**PODNL1 (Podocan-like protein 1) in Homo sapiens [Q6PEZ8]**

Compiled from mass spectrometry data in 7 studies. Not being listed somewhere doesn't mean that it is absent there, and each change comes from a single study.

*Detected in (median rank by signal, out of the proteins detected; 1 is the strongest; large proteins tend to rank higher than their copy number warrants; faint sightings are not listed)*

- articular cartilage; #1200 of 3800 (2 studies, 340 to 2000)
- trigeminal ganglion; #1400 of 2300 (1 study)
- articular chondrocytes; #3200 of 7200 (1 study)
- aortic valve; #2500 of 3800 (1 study)
- thoracic aorta; #4200 of 6800 (1 study)

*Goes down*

- 12 h after enzymatic dissociation vs undissociated monolayer — human induced pluripotent stem cell-derived retinal pigment epithelium monolayers — 2.8x (n=3)
- 48 h after enzymatic dissociation vs undissociated monolayer — human induced pluripotent stem cell-derived retinal pigment epithelium monolayers — 2.6x (n=3)